## TRIM25-R54P versus wild-type TRIM25 co-immunoprecipitates from uninfected human 293T cells

TRIM25 is an E3 ubiquitin ligase, and the R54P mutation in its RING domain nearly eliminates its catalytic activity. Comparing what binds the mutant with what binds the active enzyme can reveal substrates that are normally released once they are ubiquitinated. Both forms were induced with doxycycline in a TRIM25-knockout 293T background and immunoprecipitated from mock-infected cells.

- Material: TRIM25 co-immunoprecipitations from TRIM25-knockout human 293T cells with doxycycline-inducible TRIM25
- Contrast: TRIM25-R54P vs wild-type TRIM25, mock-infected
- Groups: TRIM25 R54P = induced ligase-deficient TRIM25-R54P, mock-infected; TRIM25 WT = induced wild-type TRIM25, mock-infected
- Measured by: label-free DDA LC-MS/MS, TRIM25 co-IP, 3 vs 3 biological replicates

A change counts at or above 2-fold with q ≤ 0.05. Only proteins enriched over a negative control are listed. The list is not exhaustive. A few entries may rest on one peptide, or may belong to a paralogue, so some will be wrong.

Of 652 proteins tested, 2 were higher and none lower in “TRIM25 R54P” than in “TRIM25 WT”.

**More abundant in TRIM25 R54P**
- ZC3HAV1 – Zinc finger CCCH-type antiviral protein 1 [Q7Z2W4] [15×, 3/3 agree]
- IGF2BP1 – Insulin-like growth factor 2 mRNA-binding protein 1 [Q9NZI8] [7.2×, 3/3 agree]

ZAP (ZC3HAV1), the antiviral zinc-finger protein that depends on TRIM25, is about 15-fold higher in the catalytically inactive mutant's pull-down. The mRNA-binding protein IGF2BP1 is also higher. Most other partners are recovered similarly by both forms.